Title: Mus musculus Pura – Transcriptional activator protein Pur-alpha [P42669] (entries 1 to 231 of 462)

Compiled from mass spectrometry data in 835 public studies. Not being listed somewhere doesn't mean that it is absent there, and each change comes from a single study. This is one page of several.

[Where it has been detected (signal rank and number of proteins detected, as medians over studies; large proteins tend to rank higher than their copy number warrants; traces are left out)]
• forebrain excitatory neurons: #48 of 4700 (1 study)
• dorsal root ganglion: #120 of 7900 (3 studies, 64 to 520)
• midbrain: #120 of 5100 (1 study)
• dentate gyrus granule cell layer: #120 of 3700 (1 study)
• blood myeloid cells: #160 of 6000 (1 study)
• hippocampal CA pyramidal cell layer: #130 of 3800 (1 study)
• frontal cortex: #180 of 4200 (3 studies, 160 to 250)
• liver sinusoidal endothelial cells: #230 of 6500 (1 study)
• neural retina: #260 of 6200 (2 studies, 210 to 300)
• brainstem: #250 of 5000 (2 studies, 240 to 260)
• kidney glomerulus: #360 of 8800 (1 study)
• motor cortex: #180 of 2100 (1 study)
• forebrain: #280 of 4700 (2 studies, 230 to 320)
• hypothalamus: #250 of 3900 (9 studies, middle half 190 to 290)
• prefrontal cortex: #340 of 5600 (4 studies, 250 to 680)
• olfactory bulb: #280 of 3600 (3 studies, 260 to 660)
• muscle-tendon junction: #280 of 3400 (1 study)
• mesangial cells: #290 of 3500 (1 study)
• glomerular endothelial cells: #310 of 4000 (1 study)
• ventral tegmental area: #290 of 3200 (1 study)
• spinal cord: #290 of 3300 (6 studies, 240 to 500)
• striatum: #350 of 4700 (11 studies, middle half 290 to 430)
• brain: #340 of 4400 (47 studies, middle half 230 to 680)
• hepatoma cells: #480 of 8600 (1 study)
• brain endothelial cells: #320 of 3700 (6 studies, 94 to 530)
• cerebellum: #320 of 3600 (11 studies, middle half 250 to 470)
• pancreatic islets: #410 of 5500 (7 studies, 210 to 830)
• cerebral cortex: #380 of 4500 (15 studies, middle half 260 to 440)
• peripheral nerve: #320 of 2900 (1 study)
• hippocampus: #370 of 4100 (49 studies, middle half 280 to 430)
• medial forebrain bundle: #220 of 1500 (1 study)
• retina: #320 of 3000 (16 studies, middle half 250 to 480)
• cultured microglia: #500 of 7000 (1 study)
• ventral mesencephalon: #230 of 1500 (1 study)
• cortical GFP-negative cells: #400 of 3900 (2 studies, 340 to 460)
• cultured hippocampal neurons: #430 of 4400 (1 study)
• thalamus: #470 of 5200 (2 studies, 240 to 690)
• Purkinje cells: #340 of 2600 (1 study)
• hippocampal graft (Homo sapiens with Mus musculus): #590 of 7600 (1 study)
• glomeruli: #680 of 9700 (1 study)
• prostate: #390 of 3100 (2 studies, 340 to 440)
• brain interstitial fluid: #160 of 510 (1 study)
• hippocampal neurons: #620 of 7300 (2 studies, 600 to 630)
• pancreas: #620 of 7400 (2 studies, 600 to 640)
• corpus callosum: #530 of 5100 (2 studies, 460 to 610)
• caudate putamen: #290 of 1500 (1 study)
• suprachiasmatic nucleus: #290 of 1500 (1 study)
• pancreatic beta cells: #400 of 2700 (2 studies, 280 to 530)
• aortic root: #390 of 2400 (1 study)
• thoracic aorta: #520 of 4400 (2 studies, 490 to 550)
• cardiomyocytes: #590 of 5800 (2 studies, 330 to 860)
• aorta: #410 of 2800 (6 studies, 230 to 1300)
• liver endothelial cells: #510 of 4100 (1 study)
• right atrium: #600 of 5500 (2 studies, 450 to 740)
• circle of Willis: #510 of 4000 (1 study)
• spinal cord stem cell cultures: #570 of 4900 (1 study)
• gonadal adipose tissue: #650 of 6400 (1 study)
• epididymal white adipose tissue: #560 of 4800 (5 studies, 480 to 1400)
• nucleus accumbens: #340 of 1700 (4 studies, 270 to 720)
• medial prefrontal cortex: #410 of 2400 (1 study)
• left atrium: #610 of 5300 (2 studies, 450 to 770)
• glomerulus: #560 of 4200 (5 studies, 77 to 740)
• lens fiber cells: #420 of 2300 (1 study)
• cerebral microvessels: #420 of 2300 (1 study)
• podocytes: #650 of 5500 (2 studies, 330 to 970)
• cortico-hippocampal neurons: #550 of 3800 (1 study)
• rod photoreceptors: #290 of 1100 (1 study)
• kidney tubules: #700 of 6100 (2 studies, 560 to 840)
• cone photoreceptors: #310 of 1100 (1 study)
• sublingual gland: #570 of 3900 (1 study)
• submandibular gland: #570 of 3900 (1 study)
• adipose tissue: #750 of 6500 (1 study)
• lung: #690 of 5400 (20 studies, middle half 540 to 1100)
• cortical thymic epithelial cells: #520 of 2900 (1 study)
• hematopoietic stem cells: #700 of 5100 (2 studies, 620 to 770)
• microglia: #730 of 5600 (10 studies, middle half 560 to 870)
• triceps brachii muscle: #440 of 2000 (1 study)
• reticulocytes: #440 of 2000 (1 study)
• skeletal muscle fibers: #410 of 1700 (2 studies, 300 to 520)
• naive CD8+ T cells: #700 of 4700 (2 studies, 570 to 840)
• blood basophils: #630 of 3700 (1 study)
• lung tumor: #740 of 5000 (2 studies, 450 to 1000)
• cortex: #530 of 2500 (5 studies, 220 to 2300)
• sciatic nerve: #780 of 5500 (6 studies, 490 to 990)
• subcutaneous white adipose tissue: #840 of 6100 (3 studies, 640 to 1000)
• subcutaneous adipose tissue: #850 of 6200 (2 studies, 700 to 1000)
• astrocytes: #920 of 6800 (2 studies, 420 to 1400)
• lung endothelial cells: #340 of 900 (1 study)
• periodontal ligament: #250 of 500 (1 study)
• jejunum: #830 of 5400 (3 studies, 470 to 900)
• Hepa 1-6 cells: #890 of 6100 (2 studies, 570 to 1200)
• hippocampal slice culture: #480 of 1800 (1 study)
• inhibitory forebrain neurons: #700 of 3800 (1 study)
• visceral adipose tissue: #920 of 6300 (2 studies, 830 to 1000)
• skeletal muscle endothelial cells: #330 of 810 (1 study)
• tenocytes: #950 of 6200 (1 study)
• natural killer cells: #810 of 4600 (2 studies, 750 to 880)
• primary neurons: #860 of 5000 (2 studies, 590 to 1100)
• spleen: #990 of 6600 (11 studies, middle half 870 to 1700)
• Pfa1 cells: #800 of 4100 (1 study)
• superior mesenteric artery: #620 of 2400 (1 study)
• distal colon: #970 of 6000 (1 study)
• lung fibroblasts: #1100 of 7100 (1 study)
• small cell lung cancer cells: #960 of 5700 (1 study)
• calvarial osteoblasts: #900 of 4800 (1 study)
• peritoneal macrophages: #1100 of 6800 (1 study)
• large intestine: #1100 of 7300 (1 study)
• spinal cord macrophages: #1200 of 8400 (1 study)
• gastric epithelial cells: #870 of 4400 (1 study)
• cancer-associated fibroblasts: #990 of 5500 (1 study)
• LM3 cells: #1000 of 5800 (1 study)
• CD4+ T cells: #1100 of 6100 (9 studies, middle half 1000 to 1100)
• right ventricle: #940 of 4800 (4 studies, 560 to 1100)
• left ventricle: #940 of 4700 (6 studies, 580 to 1100)
• cecum: #890 of 4200 (1 study)
• tendon: #750 of 3000 (2 studies, 350 to 1100)
• type II pneumocytes: #550 of 1600 (1 study)
• soleus muscle: #810 of 3500 (8 studies, middle half 500 to 890)
• intestinal crypts: #850 of 3800 (2 studies, 450 to 1200)
• colon epithelium (Mus musculus with Citrobacter rodentium): #1100 of 6300 (1 study)
• cortical cultures: #910 of 4200 (1 study)
• peritoneal mast cells: #960 of 4700 (1 study)
• proximal colon: #1100 of 5900 (1 study)
• mast cells: #1100 of 6600 (1 study)
• ovary: #1200 of 6900 (2 studies, 1100 to 1300)
• muscle stem cells: #1100 of 5900 (2 studies, 620 to 1600)
• MIN6 cells: #1100 of 5600 (2 studies, 790 to 1400)
• quadriceps muscle: #810 of 3100 (3 studies, 560 to 840)
• γδT17 cells: #1100 of 6100 (1 study)
• kidney: #1000 of 5100 (26 studies, middle half 750 to 1400)
• liver: #980 of 4500 (91 studies, middle half 760 to 1200)
• heart infarct border zone: #790 of 2900 (1 study)
• heart: #870 of 3500 (32 studies, middle half 670 to 1100)
• heart left ventricle: #800 of 2900 (7 studies, 150 to 990)
• gastrocnemius muscle: #830 of 3100 (6 studies, 210 to 1300)
• cortical cultures (Mus musculus with Human alphaherpesvirus 1): #960 of 4100 (1 study)
• muscle: #890 of 3500 (1 study)
• skin fibroblasts: #1100 of 5400 (1 study)
• pericytes: #1100 of 5000 (1 study)
• mixed forebrain culture: #880 of 3300 (1 study)
• primary hepatocytes: #1100 of 4900 (2 studies, 970 to 1200)
• cornea: #490 of 1000 (2 studies, 480 to 500)
• MutuDC cells: #1300 of 6400 (1 study)
• lymph node fibroblastic reticular cells: #830 of 2800 (1 study)
• paw skin: #1300 of 6900 (2 studies)
• bone marrow: #1400 of 7600 (2 studies, 900 to 1900)
• ileum: #960 of 3600 (2 studies, 750 to 1200)
• Neuro-2a cells: #1300 of 6900 (3 studies, 940 to 2100)
• alveolar type 2 cells: #970 of 3700 (1 study)
• RAW264.7 cells: #1100 of 4900 (5 studies, 400 to 1400)
• kidney cortex: #660 of 1700 (1 study)
• colon: #960 of 3400 (11 studies, middle half 830 to 1000)
• skeletal muscle: #940 of 3300 (15 studies, middle half 640 to 1200)
• brown adipose tissue: #1100 of 4600 (9 studies, middle half 1100 to 1300)
• Paneth cells (Mus musculus with Salmonella enterica): #1100 of 4600 (1 study)
• liver-recruited macrophages: #1100 of 4600 (1 study)
• bone marrow inflammatory monocytes: #1300 of 6700 (1 study)
• heart endothelial cells: #480 of 820 (1 study)
• ear dermis: #740 of 2000 (1 study)
• back skin dermis: #730 of 1900 (1 study)
• Hoxb8-derived macrophages: #1200 of 5100 (2 studies, 1100 to 1300)
• T cells: #1200 of 5100 (4 studies, 430 to 1700)
• Th17 cells: #1100 of 4600 (2 studies)
• activated splenocytes: #1200 of 5000 (1 study)
• GT1-7 cells: #1000 of 3700 (1 study)
• extensor digitorum longus muscle: #1000 of 3400 (2 studies, 930 to 1100)
• B cells: #1300 of 6000 (3 studies, 420 to 1700)
• neuroblastoma tumor: #1600 of 8200 (2 studies, 1300 to 1800)
• stomach: #1500 of 7700 (3 studies, 880 to 1600)
• intestine: #1400 of 6000 (4 studies, 810 to 1600)
• RIL-175 cells: #760 of 1900 (1 study)
• B16-F10 cells: #1500 of 7400 (1 study)
• Paneth cells: #1200 of 4600 (1 study)
• cornea (Mus musculus with Homo sapiens): #500 of 830 (1 study)
• induced regulatory T cells: #1100 of 3800 (1 study)
• CD8+ T cells: #1400 of 6500 (14 studies, middle half 1000 to 1800)
• pancreatic cancer cells: #1500 of 7100 (1 study)
• spleen T cells: #1000 of 3300 (1 study)
• IMG microglial cells: #1600 of 7700 (2 studies, 1500 to 1700)
• NIH-3T3 cells: #1300 of 5300 (6 studies, 1200 to 1900)
• 3T3-L1 adipocytes: #1000 of 3000 (1 study)
• pancreatic cancer organoids: #1300 of 5100 (1 study)
• gonadal white adipocytes: #1600 of 7600 (1 study)
• cochlea: #660 of 1300 (1 study)
• neural stem cells: #1200 of 4000 (3 studies, 710 to 5400)
• kidney (Mus musculus with Mouse kidney parvovirus): #870 of 2100 (1 study)
• diaphragm: #1500 of 6100 (1 study)
• peritoneal exudate cells: #1300 of 4700 (1 study)
• dorsal root ganglion macrophages: #830 of 1900 (1 study)
• nucleus pulposus: #1300 of 4300 (1 study)
• marginal zone B cells: #1400 of 4900 (1 study)
• reprogrammed hepatocytes: #1200 of 3800 (1 study)
• spinal cord neural stem cells: #1500 of 5400 (1 study)
• splenic marginal zone B cells: #1400 of 4900 (1 study)
• mammary tumor cells: #1000 of 2800 (2 studies, 850 to 1200)
• hematopoietic progenitor cells: #1600 of 6600 (1 study)
• LLC cells: #1500 of 5500 (1 study)
• colon (Mus musculus with Citrobacter rodentium): #1400 of 4700 (1 study)
• tear fluid: #650 of 1100 (1 study)
• aortic arch: #890 of 1900 (2 studies, 760 to 1000)
• trachea: #720 of 1300 (1 study)
• primary myoblasts: #1400 of 5000 (2 studies, 1200 to 1700)
• pulmonary artery smooth muscle cells: #960 of 2200 (1 study)
• rectus femoris muscle: #1100 of 2700 (1 study)
• hepatocytes: #1300 of 3900 (5 studies, 530 to 1600)
• leukemia stem cells: #1600 of 6100 (2 studies, 1400 to 1800)
• thymus: #1800 of 7800 (3 studies, 1000 to 2300)
• cytotoxic T cells: #1700 of 6600 (5 studies, 1500 to 2300)
• preMegE bone marrow progenitors: #1400 of 4200 (1 study)
• BV-2 cells: #1600 of 6100 (4 studies, 940 to 2000)
• spleen B cells: #1600 of 5900 (2 studies, 1300 to 1900)
• testis: #1600 of 5500 (8 studies, middle half 1300 to 2000)
• ML-1 cells: #1800 of 7000 (1 study)
• naive CD4+ T cells: #1000 of 2300 (2 studies, 880 to 1200)
• immortalized bone marrow-derived macrophages: #1400 of 4400 (5 studies, 730 to 1800)
• NCU10K cells: #1300 of 3600 (1 study)
• flexor digitorum brevis muscle: #880 of 1700 (1 study)
• small mesenteric artery: #710 of 1100 (1 study)
• CLU177 cells: #1400 of 4100 (1 study)
• embryonic fibroblasts: #1500 of 5000 (25 studies, middle half 1300 to 2100)
• alveolar macrophages: #1400 of 4000 (1 study)
• dentate gyrus: #1400 of 3800 (2 studies, 200 to 2500)
• Hoxb8-FL cells: #1100 of 2600 (1 study)
• AML12 cells: #1400 of 4100 (3 studies, 1200 to 1400)
• T-cell blasts: #1400 of 4100 (1 study)
• colon epithelial cells: #1500 of 4700 (5 studies, 1100 to 3100)
• J774A.1 cells: #1700 of 5900 (1 study)
• E0771 cells: #1700 of 6000 (1 study)
• small intestine: #1900 of 6900 (1 study)
• fibroblasts: #1800 of 6400 (2 studies, 1300 to 2300)
• kidney medullary cells: #1500 of 4200 (1 study)